Title: Short chain dehydrogenase (MSMEG_2026) in Mycolicibacterium smegmatis

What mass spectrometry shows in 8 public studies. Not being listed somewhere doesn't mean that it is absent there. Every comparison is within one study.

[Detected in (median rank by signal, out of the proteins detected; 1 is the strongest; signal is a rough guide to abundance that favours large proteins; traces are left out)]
- cultured cells: rank 230 of 2800 (7 studies, 150 to 660)

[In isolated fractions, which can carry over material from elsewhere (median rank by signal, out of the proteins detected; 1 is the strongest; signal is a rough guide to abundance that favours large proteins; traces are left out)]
- cultured cells, soluble fraction: rank 210 of 1600 (1 study)
- cultured cells, ribosomes: rank 570 of 3100 (1 study)